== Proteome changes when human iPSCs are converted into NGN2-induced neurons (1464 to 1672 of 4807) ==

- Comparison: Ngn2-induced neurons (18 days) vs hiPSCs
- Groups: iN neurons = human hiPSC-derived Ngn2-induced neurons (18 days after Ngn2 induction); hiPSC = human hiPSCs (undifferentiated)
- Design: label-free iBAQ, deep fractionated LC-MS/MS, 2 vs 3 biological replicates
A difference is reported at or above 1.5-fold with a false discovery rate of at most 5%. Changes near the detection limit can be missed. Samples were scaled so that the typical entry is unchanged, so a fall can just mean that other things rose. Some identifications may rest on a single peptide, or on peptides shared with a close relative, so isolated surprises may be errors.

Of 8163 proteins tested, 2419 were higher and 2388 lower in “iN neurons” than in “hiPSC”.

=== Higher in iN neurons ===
gene	fold_change	consistent_replicates
TRAPPC9	9.2x	2/2
CAMKK1	9.1x	2/2
PTPRS	9.1x	2/2
RAB11FIP2	9.1x	2/2
PRXL2B	9.1x	2/2
RTN3	9.1x	2/2
GUK1	9.1x	2/2
RAB5B	9.1x	2/2
PRKAR2A	9x	2/2
PTPRR	9x	2/2
TRPM4	9x	2/2
OSBPL6	9x	2/2
TGFBRAP1	9x	2/2
CTSB	9x	2/2
ENO2	9x	2/2
STAT5A	8.9x	2/2
SOD2	8.9x	2/2
ARHGEF6	8.9x	2/2
RAPH1	8.9x	2/2
RRAGB	8.9x	2/2
LAMA1	8.8x	2/2
CLASP2	8.8x	2/2
PLCL2	8.8x	2/2
ATP6V0A1	8.8x	2/2
C8orf82	8.8x	2/2
ACYP1	8.8x	2/2
DENND5A	8.7x	2/2
TENM4	8.7x	2/2
FARP1	8.7x	2/2
VPS8	8.7x	2/2
AK1	8.7x	2/2
SESTD1	8.7x	2/2
PDLIM4	8.7x	2/2
BAG1	8.7x	2/2
DAAM1	8.6x	2/2
SCN3A	8.6x	2/2
MYOF	8.6x	2/2
WDR7	8.6x	2/2
GALNT11	8.6x	2/2
CCDC177	8.6x	2/2
SHOC2	8.5x	2/2
ADCY8	8.5x	2/2
LAMA4	8.5x	2/2
PI4K2A	8.5x	2/2
PDE4B	8.5x	2/2
ACYP2	8.5x	2/2
TPD52L1	8.4x	2/2
OSBP2	8.4x	2/2
PPM1L	8.4x	2/2
ACSF3	8.3x	2/2
ZNF521	8.3x	2/2
HDAC6	8.3x	2/2
GREB1L	8.3x	2/2
FECH	8.3x	2/2
SNX14	8.3x	2/2
CCNY	8.2x	2/2
PGBD5	8.2x	2/2
KIF21A	8.2x	2/2
PSD3	8.2x	2/2
TNKS	8.2x	2/2
TMEM63B	8.2x	2/2
SNX16	8.2x	2/2
ZSCAN18	8.2x	2/2
ARL8A	8.2x	2/2
LRP12	8.1x	2/2
NAT8L	8.1x	2/2
DPP10	8.1x	2/2
TPP1	8.1x	2/2
SCAMP5	8.1x	2/2
CAP2	8.1x	2/2
DYNC1LI2	8.1x	2/2
GPSM1	8.1x	2/2
RILPL1	8.1x	2/2
TMTC4	8.1x	2/2
CAMK2B	8.1x	2/2
COMMD7	8.1x	2/2
PVR	8.1x	2/2
SDK2	8.1x	2/2
APC	8x	2/2
DENND4B	8x	2/2
NCOA1	8x	2/2
NOVA1	8x	2/2
TAB3	8x	2/2
B3GAT3	8x	2/2
ABLIM1	8x	2/2
FAAH	8x	2/2
ACOX3	8x	2/2
HOOK3	7.9x	2/2
HTRA3	7.9x	2/2
FHOD3	7.9x	2/2
THSD4	7.9x	2/2
CAMKV	7.9x	2/2
BCAP29	7.9x	2/2
NECAP1	7.8x	2/2
SLC39A6	7.8x	2/2
AOX1	7.8x	2/2
PPP1R9A	7.8x	2/2
CHD3	7.8x	2/2
ARFGEF3	7.8x	2/2
ASAH1	7.8x	2/2
MACROD1	7.8x	2/2
BCAN	7.8x	2/2
LYSMD1	7.8x	2/2
MAGI3	7.8x	2/2

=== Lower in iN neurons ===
symbol	fold_change	consistent_replicates
KDM2B	5.2x	2/2
ZFAND3	5.2x	2/2
GEMIN7	5.2x	2/2
SWAP70	5.1x	2/2
TCEA1	5.1x	2/2
TPM3	5.1x	2/2
CGN	5.1x	2/2
MCM7	5.1x	2/2
CASC3	5.1x	2/2
MIS12	5.1x	2/2
KDM6A	5.1x	2/2
DISP1	5.1x	2/2
NFIL3	5.1x	2/2
MUTYH	5.1x	2/2
UTP20	5.1x	2/2
PTGES3	5.1x	2/2
HVCN1	5.1x	2/2
ENO1	5x	2/2
NCAPD2	5x	2/2
KIAA1671	5x	2/2
TGS1	5x	2/2
RIDA	5x	2/2
KDM2A	5x	2/2
CDK18	5x	2/2
CNPY2	5x	2/2
CASP6	5x	2/2
FCF1	5x	2/2
MSH6	5x	2/2
HNRNPF	5x	2/2
DOHH	5x	2/2
RBM27	4.9x	2/2
NUFIP2	4.9x	2/2
PNP	4.9x	2/2
MSH2	4.9x	2/2
BRMS1	4.9x	2/2
TTC4	4.9x	2/2
PHGDH	4.9x	2/2
SUMO2	4.9x	2/2
ORC2	4.9x	2/2
MYG1	4.9x	2/2
CAPG	4.9x	2/2
TJP1	4.9x	2/2
SHARPIN	4.9x	2/2
RPA3	4.9x	2/2
RAVER1	4.9x	2/2
LRBA	4.8x	2/2
MND1	4.8x	2/2
NAT9	4.8x	2/2
UTP4	4.8x	2/2
MDN1	4.8x	2/2
CDC6	4.8x	2/2
FUT1	4.8x	2/2
ZNF706	4.8x	2/2
GNPNAT1	4.8x	2/2
CYP20A1	4.8x	2/2
RPL10A	4.8x	2/2
SERPINH1	4.8x	2/2
APOE	4.8x	2/2
GMPS	4.8x	2/2
DCTPP1	4.8x	2/2
NOLC1	4.8x	2/2
PHAX	4.8x	2/2
RFC5	4.8x	2/2
PPP2R1B	4.8x	2/2
FDFT1	4.8x	2/2
SLC39A1	4.8x	2/2
EXOSC7	4.7x	2/2
VASP	4.7x	2/2
KIF22	4.7x	2/2
NOL6	4.7x	2/2
RPSA	4.7x	2/2
LSG1	4.7x	2/2
MOV10	4.7x	2/2
FDX1	4.7x	2/2
MAT2A	4.7x	2/2
NDUFAB1	4.7x	2/2
USP36	4.7x	2/2
RBBP7	4.7x	2/2
DOCK10	4.7x	2/2
PHC1	4.7x	2/2
TFAP4	4.7x	2/2
ERBB3	4.7x	2/2
MTHFD2	4.7x	2/2
NOP14	4.7x	2/2
NECTIN3	4.7x	2/2
POT1	4.7x	2/2
GTF2H2C	4.7x	2/2
MTERF3	4.7x	2/2
ISCA2	4.7x	2/2
SLX9	4.7x	2/2
ARMT1	4.7x	2/2
HNRNPAB	4.7x	2/2
CHCHD5	4.7x	2/2
DDX47	4.6x	2/2
KCTD3	4.6x	2/2
RPS19	4.6x	2/2
STAG2	4.6x	2/2
PNO1	4.6x	2/2
RIOK2	4.6x	2/2
CCNH	4.6x	2/2
SSR3	4.6x	2/2
USP42	4.6x	2/2
ALPL	4.6x	2/2
YRDC	4.6x	2/2
SLFN13	4.6x	2/2